== yutJ – NADH dehydrogenase-like protein YutJ in Bacillus subtilis ==

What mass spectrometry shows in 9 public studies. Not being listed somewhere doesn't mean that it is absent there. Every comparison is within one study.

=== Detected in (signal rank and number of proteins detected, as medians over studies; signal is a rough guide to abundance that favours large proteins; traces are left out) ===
- pellicle biofilm | #450 of 2500 (1 study)
- cultured cells | #560 of 1700 (6 studies, 300 to 830)
- spores | #850 of 1800 (1 study)
- spores and germinating cells | #1000 of 1500 (1 study)

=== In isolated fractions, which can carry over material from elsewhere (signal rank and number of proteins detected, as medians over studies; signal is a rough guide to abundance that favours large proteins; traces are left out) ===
- cultured cells, soluble fraction | #470 of 1700 (1 study)

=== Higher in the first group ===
- 75 g/L surfactin (10 min) vs untreated [Bacillus subtilis strain 168 (KM0) cells grown in mineral salt medium]: 1.5x (n=3)
- 30 min at 54 °C vs before heat shock, wild type [Bacillus subtilis cultures grown in LB medium at 37 °C]: 1.9x (n=3)
- 60 min at 54 °C vs before heat shock, wild type [Bacillus subtilis cultures grown in LB medium at 37 °C]: 3.3x (n=3)
- 60 min at 54 °C vs before heat shock, ymcA deletion [Bacillus subtilis cultures grown in LB medium at 37 °C]: 2.1x (n=3)

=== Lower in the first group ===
- ymcA deletion vs wild type, 60 min after shift to 54 °C [Bacillus subtilis cultures grown in LB medium at 37 °C]: 1.8x (n=3)
- ymcA deletion vs wild type, late exponential phase [Bacillus subtilis 168 cells grown in LB]: 2.4x (n=4)
- ymcA deletion vs (p)ppGpp0 parent, late exponential phase [Bacillus subtilis 168 cells grown in LB]: 2.8x (n=4)
- 20 h vs 8 h of biofilm growth [pellicle biofilm of Bacillus subtilis NCIB 3610]: 1.9x (n=3)
- 32 h vs 8 h of biofilm growth [pellicle biofilm of Bacillus subtilis NCIB 3610]: 1.6x (n=3)